**Protein content of mock-transfected human HepG2 hepatoma cells at 72 hours (rows 1–307 of 5847)**

Human HepG2 hepatoblastoma cells were put through the transfection procedure without any oligonucleotide and harvested 72 hours later. Whole-cell lysates were digested and measured by data-independent label-free mass spectrometry. These cells are the baseline for judging how antisense oligonucleotides change the proteome.

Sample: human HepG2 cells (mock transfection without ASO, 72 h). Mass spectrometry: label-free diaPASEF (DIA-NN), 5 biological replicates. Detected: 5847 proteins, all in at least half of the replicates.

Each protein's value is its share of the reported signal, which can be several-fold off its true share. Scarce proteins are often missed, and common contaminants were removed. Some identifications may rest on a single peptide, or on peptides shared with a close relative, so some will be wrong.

| rank | gene | description | share (ppm) |
| --- | --- | --- | --- |
| 1 | H4C1 | Histone H4 | 17000 |
| 2 | H2BC11 | Histone H2B type 1-J | 15000 |
| 3 | H1-4 | Histone H1.4 | 14000 |
| 4 | HSPE1 | 10 kDa heat shock protein, mitochondrial | 8900 |
| 5 | H2AX | Histone H2AX | 6800 |
| 6 | UBC | Polyubiquitin-C | 6600 |
| 7 | ACTB | Actin, cytoplasmic 1 | 6200 |
| 8 | H2BC12L | Histone H2B type F-S | 5900 |
| 9 | GAPDH | Glyceraldehyde-3-phosphate dehydrogenase | 5600 |
| 10 | LDHA | L-lactate dehydrogenase A chain | 5400 |
| 11 | PRDX1 | Peroxiredoxin-1 | 5200 |
| 12 | TUBB2B | Tubulin beta-2B chain | 5000 |
| 13 | HSP90AA1 | Heat shock protein HSP 90-alpha | 4800 |
| 14 | HSPD1 | 60 kDa heat shock protein, mitochondrial | 4700 |
| 15 | ENO1 | Alpha-enolase | 4700 |
| 16 | HSP90B1 | Endoplasmin | 4600 |
| 17 | HSP90AB1 | Heat shock protein HSP 90-beta | 4400 |
| 18 | PRDX6 | Peroxiredoxin-6 | 4200 |
| 19 | HSPA5 | Endoplasmic reticulum chaperone BiP | 3600 |
| 20 | P4HB | Protein disulfide-isomerase | 3600 |
| 21 | PPIA | Peptidyl-prolyl cis-trans isomerase A | 3600 |
| 22 | H3C15 | Histone H3.2 | 3500 |
| 23 | TUBA1B | Tubulin alpha-1B chain | 3500 |
| 24 | IDH1 | Isocitrate dehydrogenase [NADP] cytoplasmic | 3300 |
| 25 | TRAP1 | Heat shock protein 75 kDa, mitochondrial | 3200 |
| 26 | SLC2A1 | Solute carrier family 2, facilitated glucose transporter member 1 | 3200 |
| 27 | KRT8 | Keratin, type II cytoskeletal 8 | 3100 |
| 28 | NCL | Nucleolin | 3000 |
| 29 | RAN | GTP-binding nuclear protein Ran | 3000 |
| 30 | RPS8 | Small ribosomal subunit protein eS8 | 2800 |
| 31 | CLIC1 | Chloride intracellular channel protein 1 | 2700 |
| 32 | HNRNPA2B1 | Heterogeneous nuclear ribonucleoproteins A2/B1 | 2700 |
| 33 | HNRNPC | Heterogeneous nuclear ribonucleoproteins C1/C2 | 2700 |
| 34 | PEBP1 | Phosphatidylethanolamine-binding protein 1 | 2600 |
| 35 | PRDX2 | Peroxiredoxin-2 | 2600 |
| 36 | CALM1 | Calmodulin-1 | 2600 |
| 37 | ATP5F1A | ATP synthase F(1) complex subunit alpha, mitochondrial | 2500 |
| 38 | SLC25A5 | ADP/ATP translocase 2 | 2500 |
| 39 | HSPA8 | Heat shock cognate 71 kDa protein | 2500 |
| 40 | PFN1 | Profilin-1 | 2400 |
| 41 | PKLR | Pyruvate kinase PKLR | 2300 |
| 42 | ALDOA | Fructose-bisphosphate aldolase A | 2300 |
| 43 | ATP5F1B | ATP synthase F(1) complex subunit beta, mitochondrial | 2300 |
| 44 | YWHAZ | 14-3-3 protein zeta/delta | 2300 |
| 45 | EEF2 | Elongation factor 2 | 2300 |
| 46 | EEF1A1 | Elongation factor 1-alpha 1 | 2300 |
| 47 | RPL27A | Large ribosomal subunit protein uL15 | 2300 |
| 48 | RPS9 | Small ribosomal subunit protein uS4 | 2200 |
| 49 | PKM | Pyruvate kinase PKM | 2200 |
| 50 | DHRS2 | Dehydrogenase/reductase SDR family member 2, mitochondrial | 2200 |
| 51 | PPIB | Peptidyl-prolyl cis-trans isomerase B | 2200 |
| 52 | ACTG2 | Actin, gamma-enteric smooth muscle | 2200 |
| 53 | ANXA5 | Annexin A5 | 2100 |
| 54 | HSPA9 | Stress-70 protein, mitochondrial | 2000 |
| 55 | RPS19 | Small ribosomal subunit protein eS19 | 2000 |
| 56 | RPS18 | Small ribosomal subunit protein uS13 | 2000 |
| 57 | H2AC20 | Histone H2A type 2-C | 2000 |
| 58 | TAF15 | TATA-binding protein-associated factor 2N | 2000 |
| 59 | RAB35 | Ras-related protein Rab-35 | 2000 |
| 60 | UGDH | UDP-glucose 6-dehydrogenase | 2000 |
| 61 | PDIA3 | Protein disulfide-isomerase A3 | 2000 |
| 62 | GLUD2 | Glutamate dehydrogenase 2, mitochondrial | 2000 |
| 63 | CALR | Calreticulin | 1900 |
| 64 | TUBB | Tubulin beta chain | 1900 |
| 65 | CFL1 | Cofilin-1 | 1900 |
| 66 | HNRNPA1 | Heterogeneous nuclear ribonucleoprotein A1 | 1900 |
| 67 | NQO1 | NAD(P)H dehydrogenase [quinone] 1 | 1900 |
| 68 | GLUD1 | Glutamate dehydrogenase 1, mitochondrial | 1900 |
| 69 | AKR1C3 | Aldo-keto reductase family 1 member C3 | 1900 |
| 70 | TUBA8 | Tubulin alpha-8 chain | 1900 |
| 71 | HNRNPK | Heterogeneous nuclear ribonucleoprotein K | 1900 |
| 72 | NME2 | Nucleoside diphosphate kinase B | 1900 |
| 73 | RPL23A | Large ribosomal subunit protein uL23 | 1900 |
| 74 | PDIA6 | Protein disulfide-isomerase A6 | 1900 |
| 75 | TUBB4A | Tubulin beta-4A chain | 1800 |
| 76 | ALDH1A1 | Aldehyde dehydrogenase 1A1 | 1800 |
| 77 | ACTBL2 | Beta-actin-like protein 2 | 1800 |
| 78 | HNRNPU | Heterogeneous nuclear ribonucleoprotein U | 1700 |
| 79 | XRCC5 | X-ray repair cross-complementing protein 5 | 1700 |
| 80 | HSPA1A | Heat shock 70 kDa protein 1A | 1700 |
| 81 | EEF1G | Elongation factor 1-gamma | 1700 |
| 82 | TXN | Thioredoxin | 1600 |
| 83 | RPLP2 | Large ribosomal subunit protein P2 | 1600 |
| 84 | RPS25 | Small ribosomal subunit protein eS25 | 1600 |
| 85 | TPM4 | Tropomyosin alpha-4 chain | 1600 |
| 86 | PGK1 | Phosphoglycerate kinase 1 | 1600 |
| 87 | RPS28 | Small ribosomal subunit protein eS28 | 1600 |
| 88 | RPS3 | Small ribosomal subunit protein uS3 | 1600 |
| 89 | VDAC1 | Non-selective voltage-gated ion channel VDAC1 | 1600 |
| 90 | RPS14 | Small ribosomal subunit protein uS11 | 1600 |
| 91 | PSME1 | Proteasome activator complex subunit 1 | 1500 |
| 92 | FASN | Fatty acid synthase | 1500 |
| 93 | SUB1 | Activated RNA polymerase II transcriptional coactivator p15 | 1500 |
| 94 | MGST2 | Microsomal glutathione S-transferase 2 | 1500 |
| 95 | LRRC59 | Leucine-rich repeat-containing protein 59 | 1500 |
| 96 | RPL10A | Large ribosomal subunit protein uL1 | 1500 |
| 97 | RPL18 | Large ribosomal subunit protein eL18 | 1500 |
| 98 | RPS15A | Small ribosomal subunit protein uS8 | 1500 |
| 99 | MIF | Macrophage migration inhibitory factor | 1500 |
| 100 | TUBA4A | Tubulin alpha-4A chain | 1400 |
| 101 | TUFM | Elongation factor Tu, mitochondrial | 1400 |
| 102 | TPI1 | Triosephosphate isomerase | 1400 |
| 103 | NPM1 | Nucleophosmin | 1400 |
| 104 | C1QBP | Complement component 1 Q subcomponent-binding protein, mitochondrial | 1400 |
| 105 | AKR1C2 | Aldo-keto reductase family 1 member C2 | 1400 |
| 106 | HSPA6 | Heat shock 70 kDa protein 6 | 1400 |
| 107 | PCBP1 | Poly(rC)-binding protein 1 | 1400 |
| 108 | ERP29 | Endoplasmic reticulum resident protein 29 | 1400 |
| 109 | RPL6 | Large ribosomal subunit protein eL6 | 1400 |
| 110 | ARF1 | ADP-ribosylation factor 1 | 1400 |
| 111 | MDH1 | Malate dehydrogenase, cytoplasmic | 1400 |
| 112 | TUBB4B | Tubulin beta-4B chain | 1300 |
| 113 | ACTN4 | Alpha-actinin-4 | 1300 |
| 114 | ACTN1 | Alpha-actinin-1 | 1300 |
| 115 | MT-CO2 | Cytochrome c oxidase subunit 2 | 1300 |
| 116 | RPL26 | Large ribosomal subunit protein uL24 | 1300 |
| 117 | SNRPD3 | Small nuclear ribonucleoprotein Sm D3 | 1300 |
| 118 | RPL4 | Large ribosomal subunit protein uL4 | 1300 |
| 119 | RPL7A | Large ribosomal subunit protein eL8 | 1300 |
| 120 | TKTL2 | Transketolase-like protein 2 | 1300 |
| 121 | PARK7 | Parkinson disease protein 7 | 1300 |
| 122 | BSG | Basigin | 1300 |
| 123 | YWHAB | 14-3-3 protein beta/alpha | 1300 |
| 124 | KRT19 | Keratin, type I cytoskeletal 19 | 1300 |
| 125 | XRCC6 | X-ray repair cross-complementing protein 6 | 1300 |
| 126 | RPS16 | Small ribosomal subunit protein uS9 | 1300 |
| 127 | HNRNPD | Heterogeneous nuclear ribonucleoprotein D0 | 1300 |
| 128 | S100P | Protein S100-P | 1300 |
| 129 | HNRNPA3 | Heterogeneous nuclear ribonucleoprotein A3 | 1200 |
| 130 | SRSF6 | Serine/arginine-rich splicing factor 6 | 1200 |
| 131 | TXNDC5 | Thioredoxin domain-containing protein 5 | 1200 |
| 132 | EIF4A1 | Eukaryotic initiation factor 4A-I | 1200 |
| 133 | AHCY | Adenosylhomocysteinase | 1200 |
| 134 | MDH2 | Malate dehydrogenase, mitochondrial | 1200 |
| 135 | STIP1 | Stress-induced-phosphoprotein 1 | 1200 |
| 136 | RAB3B | Ras-related protein Rab-3B | 1200 |
| 137 | RPL13 | Large ribosomal subunit protein eL13 | 1200 |
| 138 | HNRNPR | Heterogeneous nuclear ribonucleoprotein R | 1200 |
| 139 | TKT | Transketolase | 1200 |
| 140 | RPL27 | Large ribosomal subunit protein eL27 | 1200 |
| 141 | RPS6 | Small ribosomal subunit protein eS6 | 1200 |
| 142 | PRDX3 | Thioredoxin-dependent peroxide reductase, mitochondrial | 1200 |
| 143 | RPSA | Small ribosomal subunit protein uS2 | 1200 |
| 144 | PDIA4 | Protein disulfide-isomerase A4 | 1200 |
| 145 | DBI | Acyl-CoA-binding protein | 1200 |
| 146 | RPL7 | Large ribosomal subunit protein uL30 | 1100 |
| 147 | CAP1 | Adenylyl cyclase-associated protein 1 | 1100 |
| 148 | HNRNPM | Heterogeneous nuclear ribonucleoprotein M | 1100 |
| 149 | RPL14 | Large ribosomal subunit protein eL14 | 1100 |
| 150 | PRDX5 | Peroxiredoxin-5, mitochondrial | 1100 |
| 151 | TUBA3C | Tubulin alpha-3C chain | 1100 |
| 152 | EML4 | Echinoderm microtubule-associated protein-like 4 | 1100 |
| 153 | NME1 | Nucleoside diphosphate kinase A | 1100 |
| 154 | ACAT2 | Acetyl-CoA acetyltransferase, cytosolic | 1100 |
| 155 | CYB5B | Cytochrome b5 type B | 1100 |
| 156 | PRSS1 | Serine protease 1 | 1100 |
| 157 | TPM3 | Tropomyosin alpha-3 chain | 1100 |
| 158 | ARF4 | ADP-ribosylation factor 4 | 1100 |
| 159 | PHGDH | D-3-phosphoglycerate dehydrogenase | 1100 |
| 160 | RPS2 | Small ribosomal subunit protein uS5 | 1100 |
| 161 | EEF1D | Elongation factor 1-delta | 1100 |
| 162 | YWHAE | 14-3-3 protein epsilon | 1100 |
| 163 | PSAT1 | Phosphoserine aminotransferase | 1100 |
| 164 | TPM2 | Tropomyosin beta chain | 1100 |
| 165 | ACP1 | Low molecular weight phosphotyrosine protein phosphatase | 1100 |
| 166 | RPS12 | Small ribosomal subunit protein eS12 | 1100 |
| 167 | TUBA4B | Tubulin-like protein alpha-4B | 1100 |
| 168 | SOD1 | Superoxide dismutase [Cu-Zn] | 1100 |
| 169 | VDAC2 | Non-selective voltage-gated ion channel VDAC2 | 1100 |
| 170 | HINT1 | Adenosine 5'-monophosphoramidase HINT1 | 1000 |
| 171 | H2AZ1 | Histone H2A.Z | 1000 |
| 172 | HNRNPH1 | Heterogeneous nuclear ribonucleoprotein H | 1000 |
| 173 | TALDO1 | Transaldolase | 1000 |
| 174 | RPS4X | Small ribosomal subunit protein eS4, X isoform | 1000 |
| 175 | TMED9 | Transmembrane emp24 domain-containing protein 9 | 1000 |
| 176 | LMNA | Prelamin-A/C | 1000 |
| 177 | CCT8 | T-complex protein 1 subunit theta | 1000 |
| 178 | FUS | RNA-binding protein FUS | 1000 |
| 179 | ALDH18A1 | Delta-1-pyrroline-5-carboxylate synthase | 1000 |
| 180 | RPL22 | Large ribosomal subunit protein eL22 | 1000 |
| 181 | CS | Citrate synthase, mitochondrial | 1000 |
| 182 | TMED10 | Transmembrane emp24 domain-containing protein 10 | 990 |
| 183 | RACK1 | Small ribosomal subunit protein RACK1 | 990 |
| 184 | PSME2 | Proteasome activator complex subunit 2 | 990 |
| 185 | SFPQ | Splicing factor, proline- and glutamine-rich | 970 |
| 186 | ALDOC | Fructose-bisphosphate aldolase C | 970 |
| 187 | IGF2BP1 | Insulin-like growth factor 2 mRNA-binding protein 1 | 970 |
| 188 | RPL11 | Large ribosomal subunit protein uL5 | 950 |
| 189 | RPLP1 | Large ribosomal subunit protein P1 | 940 |
| 190 | EIF5A | Eukaryotic translation initiation factor 5A-1 | 940 |
| 191 | VCP | Transitional endoplasmic reticulum ATPase | 940 |
| 192 | SRSF3 | Serine/arginine-rich splicing factor 3 | 940 |
| 193 | SGPL1 | Sphingosine-1-phosphate lyase 1 | 930 |
| 194 | RPL31 | Large ribosomal subunit protein eL31 | 930 |
| 195 | SRSF1 | Serine/arginine-rich splicing factor 1 | 920 |
| 196 | GSTO1 | Glutathione S-transferase omega-1 | 910 |
| 197 | H2AC25 | Histone H2A type 3 | 900 |
| 198 | PHB2 | Prohibitin-2 | 900 |
| 199 | CLTC | Clathrin heavy chain 1 | 890 |
| 200 | PHB1 | Prohibitin 1 | 890 |
| 201 | RRBP1 | Ribosome-binding protein 1 | 890 |
| 202 | PGAM1 | Phosphoglycerate mutase 1 | 890 |
| 203 | UBE2V1 | Ubiquitin-conjugating enzyme E2 variant 1 | 890 |
| 204 | APRT | Adenine phosphoribosyltransferase | 880 |
| 205 | CANX | Calnexin | 880 |
| 206 | ATIC | Bifunctional purine biosynthesis protein ATIC | 880 |
| 207 | SAR1A | Small COPII coat GTPase SAR1A | 880 |
| 208 | PCK2 | Phosphoenolpyruvate carboxykinase [GTP], mitochondrial | 870 |
| 209 | RPL12 | Large ribosomal subunit protein uL11 | 870 |
| 210 | RPL9 | Large ribosomal subunit protein uL6 | 870 |
| 211 | GDI1 | Rab GDP dissociation inhibitor alpha | 870 |
| 212 | RPL19 | Large ribosomal subunit protein eL19 | 860 |
| 213 | RPS3A | Small ribosomal subunit protein eS1 | 860 |
| 214 | HNRNPDL | Heterogeneous nuclear ribonucleoprotein D-like | 860 |
| 215 | ANP32B | Acidic leucine-rich nuclear phosphoprotein 32 family member B | 860 |
| 216 | ANXA6 | Annexin A6 | 850 |
| 217 | ETFB | Electron transfer flavoprotein subunit beta | 850 |
| 218 | RBBP4 | Histone-binding protein RBBP4 | 850 |
| 219 | SET | Protein SET | 840 |
| 220 | ARF5 | ADP-ribosylation factor 5 | 830 |
| 221 | ATP1A1 | Sodium/potassium-transporting ATPase subunit alpha-1 | 830 |
| 222 | DHX9 | ATP-dependent RNA helicase A | 830 |
| 223 | GDI2 | Rab GDP dissociation inhibitor beta | 830 |
| 224 | HSP90AB2P | Putative heat shock protein HSP 90-beta 2 | 830 |
| 225 | RPL35A | Large ribosomal subunit protein eL33 | 820 |
| 226 | SRSF2 | Serine/arginine-rich splicing factor 2 | 820 |
| 227 | GPI | Glucose-6-phosphate isomerase | 820 |
| 228 | RAB11B | Ras-related protein Rab-11B | 810 |
| 229 | ANP32A | Acidic leucine-rich nuclear phosphoprotein 32 family member A | 810 |
| 230 | CTSB | Cathepsin B | 810 |
| 231 | RPS7 | Small ribosomal subunit protein eS7 | 800 |
| 232 | CYB5R3 | NADH-cytochrome b5 reductase 3 | 800 |
| 233 | SULT1A1 | Sulfotransferase 1A1 | 800 |
| 234 | HADHB | Trifunctional enzyme subunit beta, mitochondrial | 790 |
| 235 | PA2G4 | Proliferation-associated protein 2G4 | 790 |
| 236 | LRPPRC | Leucine-rich PPR motif-containing protein, mitochondrial | 790 |
| 237 | EFTUD2 | 116 kDa U5 small nuclear ribonucleoprotein component | 780 |
| 238 | RPL13A | Large ribosomal subunit protein uL13 | 780 |
| 239 | RAB5A | Ras-related protein Rab-5A | 780 |
| 240 | RPL34 | Large ribosomal subunit protein eL34 | 770 |
| 241 | CALU | Calumenin | 770 |
| 242 | HADHA | Trifunctional enzyme subunit alpha, mitochondrial | 770 |
| 243 | NONO | Non-POU domain-containing octamer-binding protein | 770 |
| 244 | RALY | RNA-binding protein Raly | 770 |
| 245 | CCT2 | T-complex protein 1 subunit beta | 760 |
| 246 | SPTBN1 | Spectrin beta chain, non-erythrocytic 1 | 760 |
| 247 | SSB | Lupus La protein | 750 |
| 248 | ARHGDIA | Rho GDP-dissociation inhibitor 1 | 750 |
| 249 | PSMC3 | 26S proteasome regulatory subunit 6A | 750 |
| 250 | ACAT1 | Acetyl-CoA acetyltransferase, mitochondrial | 740 |
| 251 | DDOST | Dolichyl-diphosphooligosaccharide--protein glycosyltransferase 48 kDa subunit | 740 |
| 252 | CCT3 | T-complex protein 1 subunit gamma | 740 |
| 253 | SLC16A3 | Monocarboxylate transporter 4 | 730 |
| 254 | LGALS1 | Galectin-1 | 730 |
| 255 | ST13 | Hsc70-interacting protein | 730 |
| 256 | EIF6 | Eukaryotic translation initiation factor 6 | 730 |
| 257 | RPS11 | Small ribosomal subunit protein uS17 | 730 |
| 258 | RPS20 | Small ribosomal subunit protein uS10 | 730 |
| 259 | COX4I1 | Cytochrome c oxidase subunit 4 isoform 1, mitochondrial | 720 |
| 260 | SHMT2 | Serine hydroxymethyltransferase, mitochondrial | 720 |
| 261 | ATP5PO | ATP synthase peripheral stalk subunit OSCP, mitochondrial | 720 |
| 262 | PDLIM1 | PDZ and LIM domain protein 1 | 720 |
| 263 | DDX5 | Probable ATP-dependent RNA helicase DDX5 | 710 |
| 264 | PCNA | Proliferating cell nuclear antigen | 710 |
| 265 | TAF1L | Transcription initiation factor TFIID subunit 1-like | 700 |
| 266 | STT3A | Dolichyl-diphosphooligosaccharide--protein glycosyltransferase subunit STT3A | 700 |
| 267 | RPLP0 | Large ribosomal subunit protein uL10 | 700 |
| 268 | CAPZA1 | F-actin-capping protein subunit alpha-1 | 700 |
| 269 | RPS5 | Small ribosomal subunit protein uS7 | 700 |
| 270 | EZR | Ezrin | 690 |
| 271 | FBLL1 | RNA 2'-O-methyltransferase FBLL1 | 680 |
| 272 | KRT18 | Keratin, type I cytoskeletal 18 | 680 |
| 273 | ATP5PD | ATP synthase peripheral stalk subunit d, mitochondrial | 680 |
| 274 | PABPC3 | Polyadenylate-binding protein 3 | 680 |
| 275 | PAICS | Bifunctional phosphoribosylaminoimidazole carboxylase/phosphoribosylaminoimidazole succinocarboxamide synthetase | 680 |
| 276 | PGD | 6-phosphogluconate dehydrogenase, decarboxylating | 680 |
| 277 | HYOU1 | Hypoxia up-regulated protein 1 | 680 |
| 278 | LMNB1 | Lamin-B1 | 680 |
| 279 | RPN2 | Dolichyl-diphosphooligosaccharide--protein glycosyltransferase subunit 2 | 670 |
| 280 | RPN1 | Dolichyl-diphosphooligosaccharide--protein glycosyltransferase subunit 1 | 670 |
| 281 | COX5B | Cytochrome c oxidase subunit 5B, mitochondrial | 670 |
| 282 | CCT6A | T-complex protein 1 subunit zeta | 660 |
| 283 | TCP1 | T-complex protein 1 subunit alpha | 660 |
| 284 | APEX1 | DNA repair nuclease/redox regulator APEX1 | 660 |
| 285 | COX5A | Cytochrome c oxidase subunit 5A, mitochondrial | 660 |
| 286 | NSF | Vesicle-fusing ATPase | 660 |
| 287 | RPL38 | Large ribosomal subunit protein eL38 | 660 |
| 288 | POLD1 | DNA polymerase delta catalytic subunit | 650 |
| 289 | FKBP3 | Peptidyl-prolyl cis-trans isomerase FKBP3 | 650 |
| 290 | COX7A2 | Cytochrome c oxidase subunit 7A2, mitochondrial | 650 |
| 291 | TXNDC12 | Thioredoxin domain-containing protein 12 | 650 |
| 292 | FUBP1 | Far upstream element-binding protein 1 | 650 |
| 293 | PSMA7 | Proteasome subunit alpha type-7 | 650 |
| 294 | GOT2 | Aspartate aminotransferase, mitochondrial | 640 |
| 295 | ACADSB | Short/branched chain specific acyl-CoA dehydrogenase, mitochondrial | 640 |
| 296 | H2AC14 | Histone H2A type 1-J | 640 |
| 297 | RPL15 | Large ribosomal subunit protein eL15 | 640 |
| 298 | VDAC3 | Non-selective voltage-gated ion channel VDAC3 | 640 |
| 299 | RBMX | RNA-binding motif protein, X chromosome | 640 |
| 300 | CCT4 | T-complex protein 1 subunit delta | 630 |
| 301 | ADH5 | Alcohol dehydrogenase class-3 | 630 |
| 302 | LAMP2 | Lysosome-associated membrane glycoprotein 2 | 630 |
| 303 | PCBP2 | Poly(rC)-binding protein 2 | 630 |
| 304 | SERBP1 | SERPINE1 mRNA-binding protein 1 | 630 |
| 305 | PRKCSH | Glucosidase 2 subunit beta | 620 |
| 306 | PCBP3 | Poly(rC)-binding protein 3 | 620 |
| 307 | WDR1 | WD repeat-containing protein 1 | 620 |

The most intense proteins are the usual abundant cellular ones: core and linker histones, glycolytic enzymes such as GAPDH, LDHA and ENO1, chaperones of the HSP90 and HSP60 families, and cytoskeletal actin and tubulin. The liver-type pyruvate kinase PKLR and keratin 8 fit the hepatocyte-derived epithelial origin of the line.